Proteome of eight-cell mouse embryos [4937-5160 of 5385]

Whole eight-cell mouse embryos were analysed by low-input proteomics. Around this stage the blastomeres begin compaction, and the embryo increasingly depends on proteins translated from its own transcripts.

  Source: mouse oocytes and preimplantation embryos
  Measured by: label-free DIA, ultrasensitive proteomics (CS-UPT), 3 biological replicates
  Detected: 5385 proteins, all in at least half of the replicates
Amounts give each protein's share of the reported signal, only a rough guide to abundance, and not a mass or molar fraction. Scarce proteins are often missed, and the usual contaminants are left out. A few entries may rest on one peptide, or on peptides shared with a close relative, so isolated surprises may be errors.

| Rank | Gene | Accession | Protein | Amount (ppm) | Found in |
| --- | --- | --- | --- | --- | --- |
| 4937 | Qtrt2 | B8ZXI1 | Queuine tRNA-ribosyltransferase accessory subunit 2 | 6.5 | 3/3 |
| 4938 | Dtd1 | Q9DD18 | D-aminoacyl-tRNA deacylase 1 | 6.5 | 3/3 |
| 4939 | Arl14ep | Q8BIX3 | ARL14 effector protein | 6.5 | 3/3 |
| 4940 | Kbtbd4 | Q8R179 | Kelch repeat and BTB domain-containing protein 4 | 6.5 | 3/3 |
| 4941 | Oog3 | Q3UWY1 | Oogenesin-3 | 6.5 | 2/3 |
| 4942 | Mrps9 | Q9D7N3 | Small ribosomal subunit protein uS9m | 6.4 | 3/3 |
| 4943 | Tmem42 | Q9CR22 | Transmembrane protein 42 | 6.4 | 3/3 |
| 4944 | Ctc1 | Q5SUQ9 | CST complex subunit CTC1 | 6.4 | 3/3 |
| 4945 | Trpc4ap | Q9JLV2 | Short transient receptor potential channel 4-associated protein | 6.4 | 2/3 |
| 4946 | Ice1 | E9Q286 | Little elongation complex subunit 1 | 6.4 | 3/3 |
| 4947 | Fn1 | P11276 | Fibronectin | 6.4 | 3/3 |
| 4948 | Sema4b | Q62179 | Semaphorin-4B | 6.4 | 2/3 |
| 4949 | Slc38a7 | Q8BWH0 | Sodium-coupled neutral amino acid transporter 7 | 6.4 | 2/3 |
| 4950 | Smim1 | P0C8K7 | Small integral membrane protein 1 | 6.4 | 3/3 |
| 4951 | Sdr39u1 | Q5M8N4 | Epimerase family protein SDR39U1 | 6.3 | 3/3 |
| 4952 | Dazl | Q64368 | Deleted in azoospermia-like | 6.3 | 3/3 |
| 4953 | Tmem87a | Q8BXN9 | Transmembrane protein 87A | 6.3 | 3/3 |
| 4954 | Plcg2 | Q8CIH5 | 1-phosphatidylinositol 4,5-bisphosphate phosphodiesterase gamma-2 | 6.3 | 3/3 |
| 4955 | Slc26a6 | Q8CIW6 | Solute carrier family 26 member 6 | 6.3 | 3/3 |
| 4956 | Cdc42se2 | Q8BGH7 | CDC42 small effector protein 2 | 6.3 | 3/3 |
| 4957 | Tcn2 | O88968 | Transcobalamin-2 | 6.3 | 3/3 |
| 4958 | Atg4b | Q8BGE6 | Cysteine protease ATG4B | 6.3 | 3/3 |
| 4959 | Ptdss2 | Q9Z1X2 | Phosphatidylserine synthase 2 | 6.2 | 3/3 |
| 4960 | Pex19 | Q8VCI5 | Peroxisomal biogenesis factor 19 | 6.2 | 3/3 |
| 4961 | Nsmce2 | Q91VT1 | E3 SUMO-protein ligase NSE2 | 6.2 | 2/3 |
| 4962 | Kri1 | Q8VDQ9 | Protein KRI1 homolog | 6.2 | 3/3 |
| 4963 | Sec23b | Q9D662 | Protein transport protein Sec23B | 6.2 | 3/3 |
| 4964 | Pop4 | Q9CR08 | Ribonuclease P protein subunit p29 | 6.2 | 2/3 |
| 4965 | Nt5c3a | Q9D020 | Cytosolic 5'-nucleotidase 3A | 6.2 | 2/3 |
| 4966 | Cd1d1 | P11609 | Antigen-presenting glycoprotein CD1d1 | 6.2 | 3/3 |
| 4967 | Mboat2 | Q8R3I2 | Membrane-bound glycerophospholipid O-acyltransferase 2 | 6.2 | 3/3 |
| 4968 | Lrrc42 | Q8R2U7 | Leucine-rich repeat-containing protein 42 | 6.2 | 2/3 |
| 4969 | Ablim2 | Q8BL65 | Actin-binding LIM protein 2 | 6.2 | 3/3 |
| 4970 | Pltp | P55065 | Phospholipid transfer protein | 6.2 | 2/3 |
| 4971 | Emc4 | Q9CZX9 | ER membrane protein complex subunit 4 | 6.1 | 3/3 |
| 4972 | Dcbld2 | Q91ZV3 | Discoidin, CUB and LCCL domain-containing protein 2 | 6.1 | 3/3 |
| 4973 | Ccdc174 | Q3U155 | Coiled-coil domain-containing protein 174 | 6.1 | 2/3 |
| 4974 | Folr1 | P35846 | Folate receptor alpha | 6.1 | 3/3 |
| 4975 | Dnajb9 | Q9QYI6 | DnaJ homolog subfamily B member 9 | 6.1 | 3/3 |
| 4976 | Tyro3 | P55144 | Tyrosine-protein kinase receptor TYRO3 | 6.1 | 3/3 |
| 4977 | Noct | O35710 | Nocturnin | 6.1 | 3/3 |
| 4978 | Tdpoz2 | Q717B2 | TD and POZ domain-containing protein 2 | 6 | 2/3 |
| 4979 | Smarcd1 | Q61466 | SWI/SNF-related matrix-associated actin-dependent regulator of chromatin subfamily D member 1 | 6 | 2/3 |
| 4980 | Oosp2 | Q4FZG8 | Oocyte-secreted protein 2 | 6 | 2/3 |
| 4981 | Scrib | Q80U72 | Protein scribble homolog | 6 | 2/3 |
| 4982 | Lrrn4 | P59383 | Leucine-rich repeat neuronal protein 4 | 6 | 2/3 |
| 4983 | Unc50 | Q9CQ61 | Protein unc-50 homolog | 6 | 3/3 |
| 4984 | Zswim3 | Q8CFL8 | Zinc finger SWIM domain-containing protein 3 | 6 | 3/3 |
| 4985 | Coq8b | Q566J8 | Atypical kinase COQ8B, mitochondrial | 6 | 2/3 |
| 4986 | Sidt1 | Q6AXF6 | SID1 transmembrane family member 1 | 6 | 3/3 |
| 4987 | Cep131 | Q62036 | Centrosomal protein of 131 kDa | 6 | 3/3 |
| 4988 | Mtif2 | Q91YJ5 | Translation initiation factor IF-2, mitochondrial | 6 | 3/3 |
| 4989 | Cyp20a1 | Q8BKE6 | Cytochrome P450 20A1 | 5.9 | 3/3 |
| 4990 | Mnat1 | P51949 | CDK-activating kinase assembly factor MAT1 | 5.9 | 3/3 |
| 4991 | Mbip | Q99LQ1 | MAP3K12-binding inhibitory protein 1 | 5.9 | 2/3 |
| 4992 | Caskin1 | Q6P9K8 | Caskin-1 | 5.9 | 3/3 |
| 4993 | Snap91 | Q61548 | Clathrin coat assembly protein AP180 | 5.9 | 3/3 |
| 4994 | Brwd3 | A2AHJ4 | Bromodomain and WD repeat-containing protein 3 | 5.8 | 3/3 |
| 4995 | Ubxn2b | Q0KL01 | UBX domain-containing protein 2B | 5.8 | 3/3 |
| 4996 | Hspa12a | Q8K0U4 | Heat shock 70 kDa protein 12A | 5.8 | 3/3 |
| 4997 | Heatr6 | Q6P1G0 | HEAT repeat-containing protein 6 | 5.8 | 3/3 |
| 4998 | Ehmt1 | Q5DW34 | Histone-lysine N-methyltransferase EHMT1 | 5.8 | 3/3 |
| 4999 | Shq1 | Q7TMX5 | Protein SHQ1 homolog | 5.8 | 3/3 |
| 5000 | Msn | P26041 | Moesin | 5.8 | 3/3 |
| 5001 | Gpn1 | Q8VCE2 | GPN-loop GTPase 1 | 5.8 | 2/3 |
| 5002 | Clasp1 | Q80TV8 | CLIP-associating protein 1 | 5.7 | 3/3 |
| 5003 | Atf1 | P81269 | Cyclic AMP-dependent transcription factor ATF-1 | 5.7 | 2/3 |
| 5004 | Dna2 | Q6ZQJ5 | DNA replication ATP-dependent helicase/nuclease DNA2 | 5.7 | 3/3 |
| 5005 | Pola1 | P33609 | DNA polymerase alpha catalytic subunit | 5.7 | 3/3 |
| 5006 | Klhl9 | Q6ZPT1 | Kelch-like protein 9 | 5.7 | 2/3 |
| 5007 | Blm | O88700 | RecQ-like DNA helicase BLM | 5.7 | 3/3 |
| 5008 | Mt2 | P02798 | Metallothionein-2 | 5.7 | 2/3 |
| 5009 | Pcgf6 | Q99NA9 | Polycomb group RING finger protein 6 | 5.7 | 3/3 |
| 5010 | Gnptg | Q6S5C2 | N-acetylglucosamine-1-phosphotransferase subunit gamma | 5.7 | 3/3 |
| 5011 | Nudt16 | Q6P3D0 | U8 snoRNA-decapping enzyme | 5.7 | 3/3 |
| 5012 | Ggta1 | P23336 | N-acetyllactosaminide alpha-1,3-galactosyltransferase | 5.6 | 3/3 |
| 5013 | Vps37c | Q8R105 | Vacuolar protein sorting-associated protein 37C | 5.6 | 3/3 |
| 5014 | Orc3 | Q9JK30 | Origin recognition complex subunit 3 | 5.6 | 3/3 |
| 5015 | B1ARW8 | B1ARW8 | Uncharacterized protein C1orf122 homolog | 5.6 | 2/3 |
| 5016 | Il1rap | Q61730 | Interleukin-1 receptor accessory protein | 5.6 | 2/3 |
| 5017 | Cyria | Q8BHZ0 | CYFIP-related Rac1 interactor A | 5.6 | 3/3 |
| 5018 | Bola3 | Q8CEI1 | BolA-like protein 3 | 5.6 | 3/3 |
| 5019 | Commd5 | Q8R395 | COMM domain-containing protein 5 | 5.6 | 2/3 |
| 5020 | Orc5 | Q9WUV0 | Origin recognition complex subunit 5 | 5.5 | 2/3 |
| 5021 | Foxo3 | Q9WVH4 | Forkhead box protein O3 | 5.5 | 3/3 |
| 5022 | Smtn | Q921U8 | Smoothelin | 5.5 | 3/3 |
| 5023 | Chchd1 | Q9CQA6 | Small ribosomal subunit protein mS37 | 5.5 | 3/3 |
| 5024 | Mrpl42 | Q9CPV3 | Large ribosomal subunit protein mL42 | 5.5 | 3/3 |
| 5025 | Ccdc127 | Q3TC33 | Coiled-coil domain-containing protein 127 | 5.5 | 3/3 |
| 5026 | Nlrp4c | Q3TKR3 | NACHT, LRR and PYD domains-containing protein 4C | 5.5 | 2/3 |
| 5027 | Mfap2 | P55002 | Microfibrillar-associated protein 2 | 5.5 | 2/3 |
| 5028 | Casp6 | O08738 | Caspase-6 | 5.4 | 3/3 |
| 5029 | Mrpl49 | Q9CQ40 | Large ribosomal subunit protein mL49 | 5.4 | 3/3 |
| 5030 | Wee1 | P47810 | Wee1-like protein kinase | 5.4 | 2/3 |
| 5031 | Btbd18 | A0A0A6YY25 | BTB/POZ domain-containing protein 18 | 5.4 | 3/3 |
| 5032 | Cmtm6 | Q9CZ69 | CKLF-like MARVEL transmembrane domain-containing protein 6 | 5.4 | 3/3 |
| 5033 | Slc38a9 | Q8BGD6 | Neutral amino acid transporter 9 | 5.4 | 2/3 |
| 5034 | Tnrc6b | Q8BKI2 | Trinucleotide repeat-containing gene 6B protein | 5.4 | 3/3 |
| 5035 | Bag1 | Q60739 | BAG family molecular chaperone regulator 1 | 5.4 | 3/3 |
| 5036 | Lyst | P97412 | Lysosomal-trafficking regulator | 5.4 | 3/3 |
| 5037 | Nisch | Q80TM9 | Nischarin | 5.4 | 3/3 |
| 5038 | Disc1 | Q811T9 | Disrupted in schizophrenia 1 homolog | 5.3 | 3/3 |
| 5039 | Chd8 | Q09XV5 | Chromodomain-helicase-DNA-binding protein 8 | 5.3 | 3/3 |
| 5040 | Ccdc88c | Q6VGS5 | Protein Daple | 5.3 | 3/3 |
| 5041 | Tmem186 | Q9CR76 | Transmembrane protein 186 | 5.3 | 3/3 |
| 5042 | Mtfmt | Q9D799 | Methionyl-tRNA formyltransferase, mitochondrial | 5.3 | 3/3 |
| 5043 | Ckap2l | Q7TS74 | Cytoskeleton-associated protein 2-like | 5.3 | 3/3 |
| 5044 | Plekhf1 | Q3TB82 | Pleckstrin homology domain-containing family F member 1 | 5.3 | 3/3 |
| 5045 | Hacd2 | Q9D3B1 | Very-long-chain (3R)-3-hydroxyacyl-CoA dehydratase 2 | 5.3 | 3/3 |
| 5046 | Zmym3 | Q9JLM4 | Zinc finger MYM-type protein 3 | 5.3 | 2/3 |
| 5047 | Slc7a1 | Q09143 | High affinity cationic amino acid transporter 1 | 5.3 | 3/3 |
| 5048 | Rptor | Q8K4Q0 | Regulatory-associated protein of mTOR | 5.3 | 3/3 |
| 5049 | Sclt1 | G5E861 | Sodium channel and clathrin linker 1 | 5.3 | 2/3 |
| 5050 | Tsen34 | Q8BMZ5 | tRNA-splicing endonuclease subunit Sen34 | 5.3 | 2/3 |
| 5051 | Mrps35 | Q8BJZ4 | Small ribosomal subunit protein mS35 | 5.2 | 3/3 |
| 5052 | Lmf1 | Q3U3R4 | Lipase maturation factor 1 | 5.2 | 2/3 |
| 5053 | Cep57l1 | Q8VDS7 | Centrosomal protein CEP57L1 | 5.2 | 2/3 |
| 5054 | Zfr | O88532 | Zinc finger RNA-binding protein | 5.2 | 3/3 |
| 5055 | Timm17b | Q9Z0V7 | Mitochondrial import inner membrane translocase subunit Tim17-B | 5.2 | 3/3 |
| 5056 | Mrps21 | P58059 | Small ribosomal subunit protein bS21m | 5.2 | 3/3 |
| 5057 | Ndrg1 | Q62433 | Protein NDRG1 | 5.2 | 2/3 |
| 5058 | Selenok | Q9JLJ1 | Selenoprotein K | 5.2 | 2/3 |
| 5059 | Mrpl34 | Q99N91 | Large ribosomal subunit protein bL34m | 5.1 | 3/3 |
| 5060 | Med15 | Q924H2 | Mediator of RNA polymerase II transcription subunit 15 | 5.1 | 3/3 |
| 5061 | Zgpat | Q8VDM1 | Zinc finger CCCH-type with G patch domain-containing protein | 5.1 | 2/3 |
| 5062 | Sfswap | Q3USH5 | Splicing factor, suppressor of white-apricot homolog | 5.1 | 2/3 |
| 5063 | Agap1 | Q8BXK8 | Arf-GAP with GTPase, ANK repeat and PH domain-containing protein 1 | 5.1 | 3/3 |
| 5064 | Nhp2 | Q9CRB2 | H/ACA ribonucleoprotein complex subunit 2 | 5.1 | 3/3 |
| 5065 | Pou2f1 | P25425 | POU domain, class 2, transcription factor 1 | 5.1 | 3/3 |
| 5066 | Timm13 | P62075 | Mitochondrial import inner membrane translocase subunit Tim13 | 5 | 3/3 |
| 5067 | Dguok | Q9QX60 | Deoxyguanosine kinase, mitochondrial | 5 | 3/3 |
| 5068 | Rcor2 | Q8C796 | REST corepressor 2 | 5 | 2/3 |
| 5069 | Elp4 | Q9ER73 | Elongator complex protein 4 | 5 | 3/3 |
| 5070 | Ccndbp1 | Q3TVC7 | Cyclin-D1-binding protein 1 | 5 | 2/3 |
| 5071 | Orc4 | O88708 | Origin recognition complex subunit 4 | 5 | 3/3 |
| 5072 | Wnt6 | P22727 | Protein Wnt-6 | 5 | 3/3 |
| 5073 | Arfgef3 | Q3UGY8 | Brefeldin A-inhibited guanine nucleotide-exchange protein 3 | 5 | 3/3 |
| 5074 | Rbis | Q0VG62 | Ribosomal biogenesis factor | 5 | 2/3 |
| 5075 | TCAIM | Q66JZ4 | T-cell activation inhibitor, mitochondrial | 5 | 3/3 |
| 5076 | Mast3 | Q3U214 | Microtubule-associated serine/threonine-protein kinase 3 | 4.9 | 2/3 |
| 5077 | Gtf3c4 | Q8BMQ2 | General transcription factor 3C polypeptide 4 | 4.9 | 2/3 |
| 5078 | Abhd17b | Q7M759 | Alpha/beta hydrolase domain-containing protein 17B | 4.9 | 3/3 |
| 5079 | Ctnna2 | Q61301 | Catenin alpha-2 | 4.9 | 3/3 |
| 5080 | Nde1 | Q9CZA6 | Nuclear distribution protein nudE homolog 1 | 4.8 | 3/3 |
| 5081 | Hypk | Q9CR41 | Huntingtin-interacting protein K | 4.8 | 3/3 |
| 5082 | Nat9 | Q3UG98 | Alpha/beta-tubulin-N-acetyltransferase 9 | 4.8 | 3/3 |
| 5083 | Pi4k2b | Q8CBQ5 | Phosphatidylinositol 4-kinase type 2-beta | 4.8 | 2/3 |
| 5084 | Asf1a | Q9CQE6 | Histone chaperone ASF1A | 4.8 | 3/3 |
| 5085 | Itgb3 | O54890 | Integrin beta-3 | 4.8 | 3/3 |
| 5086 | Stk35 | Q80ZW0 | Serine/threonine-protein kinase 35 | 4.8 | 3/3 |
| 5087 | Pdlim2 | Q8R1G6 | PDZ and LIM domain protein 2 | 4.8 | 2/3 |
| 5088 | Nol8 | Q3UHX0 | Nucleolar protein 8 | 4.8 | 3/3 |
| 5089 | Hcn4 | O70507 | Potassium/sodium hyperpolarization-activated cyclic nucleotide-gated channel 4 | 4.8 | 3/3 |
| 5090 | Kif1b | Q60575 | Kinesin-like protein KIF1B | 4.7 | 3/3 |
| 5091 | Lmbrd2 | Q8C561 | G-protein coupled receptor-associated protein LMBRD2 | 4.7 | 3/3 |
| 5092 | Tdrd1 | Q99MV1 | Tudor domain-containing protein 1 | 4.7 | 2/3 |
| 5093 | Znf131 | Q8K3J5 | Zinc finger protein 131 | 4.7 | 2/3 |
| 5094 | Rpp40 | Q8R1F9 | Ribonuclease P protein subunit p40 | 4.7 | 2/3 |
| 5095 | Gpr89 | Q8BS95 | Golgi pH regulator | 4.7 | 3/3 |
| 5096 | Eif4ebp1 | Q60876 | Eukaryotic translation initiation factor 4E-binding protein 1 | 4.7 | 3/3 |
| 5097 | Stam | P70297 | Signal transducing adapter molecule 1 | 4.7 | 2/3 |
| 5098 | Ep400 | Q8CHI8 | E1A-binding protein p400 | 4.7 | 3/3 |
| 5099 | Rad54l2 | Q99NG0 | Helicase ARIP4 | 4.7 | 3/3 |
| 5100 | Wdr7 | Q920I9 | WD repeat-containing protein 7 | 4.7 | 3/3 |
| 5101 | Itga2 | Q62469 | Integrin alpha-2 | 4.6 | 3/3 |
| 5102 | Golga7 | Q91W53 | Golgin subfamily A member 7 | 4.6 | 3/3 |
| 5103 | Inpp5d | Q9ES52 | Phosphatidylinositol 3,4,5-trisphosphate 5-phosphatase 1 | 4.6 | 2/3 |
| 5104 | Kdm5c | P41230 | Lysine-specific demethylase 5C | 4.6 | 3/3 |
| 5105 | Actr6 | Q9D864 | Actin-related protein 6 | 4.6 | 3/3 |
| 5106 | Slc25a32 | Q8BMG8 | Solute carrier family 25 member 32 | 4.6 | 3/3 |
| 5107 | Exosc7 | Q9D0M0 | Exosome complex exonuclease RRP42 | 4.6 | 3/3 |
| 5108 | Uevld | Q3U1V6 | Ubiquitin-conjugating enzyme E2 variant 3 | 4.6 | 2/3 |
| 5109 | Mzt2 | Q9CQ25 | Mitotic-spindle organizing protein 2 | 4.6 | 3/3 |
| 5110 | Tut7 | Q5BLK4 | Terminal uridylyltransferase 7 | 4.6 | 3/3 |
| 5111 | Glg1 | Q61543 | Golgi apparatus protein 1 | 4.5 | 2/3 |
| 5112 | Tp53bp2 | Q8CG79 | Apoptosis-stimulating of p53 protein 2 | 4.5 | 2/3 |
| 5113 | Rab13 | Q9DD03 | Ras-related protein Rab-13 | 4.5 | 2/3 |
| 5114 | Ptk7 | Q8BKG3 | Inactive tyrosine-protein kinase 7 | 4.5 | 3/3 |
| 5115 | Abat | P61922 | 4-aminobutyrate aminotransferase, mitochondrial | 4.5 | 2/3 |
| 5116 | Tnks | Q6PFX9 | Poly [ADP-ribose] polymerase tankyrase-1 | 4.5 | 2/3 |
| 5117 | Rnf7 | Q9WTZ1 | RING-box protein 2 | 4.5 | 3/3 |
| 5118 | Usp20 | Q8C6M1 | Ubiquitin carboxyl-terminal hydrolase 20 | 4.5 | 2/3 |
| 5119 | Sfxn2 | Q925N2 | Sideroflexin-2 | 4.5 | 3/3 |
| 5120 | Cdh3 | P10287 | Cadherin-3 | 4.5 | 2/3 |
| 5121 | Gins4 | Q99LZ3 | DNA replication complex GINS protein SLD5 | 4.5 | 3/3 |
| 5122 | Tada1 | Q99LM9 | Transcriptional adapter 1 | 4.5 | 3/3 |
| 5123 | Vps33a | Q9D2N9 | Vacuolar protein sorting-associated protein 33A | 4.5 | 2/3 |
| 5124 | Gtf2a1l | Q8R4I4 | TFIIA-alpha and beta-like factor | 4.4 | 2/3 |
| 5125 | Nup210 | Q9QY81 | Nuclear pore membrane glycoprotein 210 | 4.4 | 2/3 |
| 5126 | Snip1 | Q8BIZ6 | Smad nuclear-interacting protein 1 | 4.4 | 3/3 |
| 5127 | Pank4 | Q80YV4 | 4'-phosphopantetheine phosphatase | 4.4 | 2/3 |
| 5128 | Smarcc2 | Q6PDG5 | SWI/SNF complex subunit SMARCC2 | 4.4 | 2/3 |
| 5129 | Vnn1 | Q9Z0K8 | Pantetheinase | 4.4 | 3/3 |
| 5130 | Rnaseh2a | Q9CWY8 | Ribonuclease H2 subunit A | 4.4 | 3/3 |
| 5131 | Prkacb | P68181 | cAMP-dependent protein kinase catalytic subunit beta | 4.4 | 2/3 |
| 5132 | Tagln2 | Q9WVA4 | Transgelin-2 | 4.4 | 3/3 |
| 5133 | Bckdha | P50136 | 2-oxoisovalerate dehydrogenase subunit alpha, mitochondrial | 4.3 | 3/3 |
| 5134 | Cnot4 | Q8BT14 | CCR4-NOT transcription complex subunit 4 | 4.3 | 2/3 |
| 5135 | Gmeb2 | P58929 | Glucocorticoid modulatory element-binding protein 2 | 4.3 | 2/3 |
| 5136 | Mrps18c | Q8R2L5 | Small ribosomal subunit protein bS18m | 4.3 | 2/3 |
| 5137 | Brdt | Q91Y44 | Bromodomain testis-specific protein | 4.2 | 3/3 |
| 5138 | Mark3 | Q03141 | MAP/microtubule affinity-regulating kinase 3 | 4.2 | 2/3 |
| 5139 | Plek | Q9JHK5 | Pleckstrin | 4.2 | 3/3 |
| 5140 | S100a16 | Q9D708 | Protein S100-A16 | 4.2 | 2/3 |
| 5141 | Sepsecs | Q6P6M7 | O-phosphoseryl-tRNA(Sec) selenium transferase | 4.2 | 2/3 |
| 5142 | Exd2 | Q8VEG4 | Exonuclease 3'-5' domain-containing protein 2 | 4.2 | 2/3 |
| 5143 | Ipp | P28575 | Actin-binding protein IPP | 4.2 | 2/3 |
| 5144 | Slc39a4 | Q78IQ7 | Zinc transporter ZIP4 | 4.1 | 3/3 |
| 5145 | Rogdi | Q3TDK6 | Protein rogdi homolog | 4.1 | 2/3 |
| 5146 | Prelid2 | Q0VBB0 | PRELI domain-containing protein 2 | 4.1 | 2/3 |
| 5147 | Fbxo3 | Q9DC63 | F-box only protein 3 | 4.1 | 2/3 |
| 5148 | Pdcl3 | Q8BVF2 | Phosducin-like protein 3 | 4.1 | 2/3 |
| 5149 | Pip4k2b | Q80XI4 | Phosphatidylinositol 5-phosphate 4-kinase type-2 beta | 4.1 | 2/3 |
| 5150 | Ptdss1 | Q99LH2 | Phosphatidylserine synthase 1 | 4.1 | 3/3 |
| 5151 | Txnl4a | P83877 | Thioredoxin-like protein 4A | 4.1 | 3/3 |
| 5152 | Prim1 | P20664 | DNA primase small subunit | 4.1 | 3/3 |
| 5153 | Coil | Q5SU73 | Coilin | 4 | 3/3 |
| 5154 | C2cd2 | E9Q3C1 | C2 domain-containing protein 2 | 4 | 2/3 |
| 5155 | H1-6 | Q07133 | Histone H1t | 4 | 3/3 |
| 5156 | Gemin6 | Q9CX53 | Gem-associated protein 6 | 4 | 2/3 |
| 5157 | Actr1b | Q8R5C5 | Beta-centractin | 4 | 2/3 |
| 5158 | Fyttd1 | Q91Z49 | UAP56-interacting factor | 4 | 2/3 |
| 5159 | Ncdn | Q9Z0E0 | Neurochondrin | 4 | 2/3 |
| 5160 | Itm2b | O89051 | Integral membrane protein 2B | 4 | 2/3 |